## Bile acids in trachea tissue of placebo-treated rhesus macaques

Tracheal tissue was collected from healthy rhesus monkeys that inhaled a placebo, serving as controls in a study of inhaled statins. Statins block HMG-CoA reductase in the mevalonate pathway. Bile acids are liver-derived cholesterol metabolites conjugated to glycine or taurine, and they are found in airway tissues mainly through the circulation.

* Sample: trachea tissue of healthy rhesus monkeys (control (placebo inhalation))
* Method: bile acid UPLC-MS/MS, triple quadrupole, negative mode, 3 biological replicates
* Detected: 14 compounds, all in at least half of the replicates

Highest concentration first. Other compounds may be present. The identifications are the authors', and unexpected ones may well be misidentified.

1. Glycochenodeoxycholic acid
2. Taurochenodeoxycholic acid
3. Glycocholic acid
4. Glycodeoxycholic acid
5. Chenodeoxycholic acid
6. Glycoursodeoxycholic acid
7. Taurocholic acid
8. Taurodeoxycholic acid	detected in 2 of 3
9. Glycolithocholic acid	detected in 2 of 3
10. Ursodeoxycholic acid
11. Cholic acid
12. Tauroursodeoxycholic acid
13. Lithocholic acid
14. Taurolithocholic acid

Glycochenodeoxycholic acid dominates. Taurochenodeoxycholic acid ranks third in this tissue. Secondary bile acids such as deoxycholic and lithocholic acid conjugates are present, reflecting gut bacterial metabolism that returns to the circulation.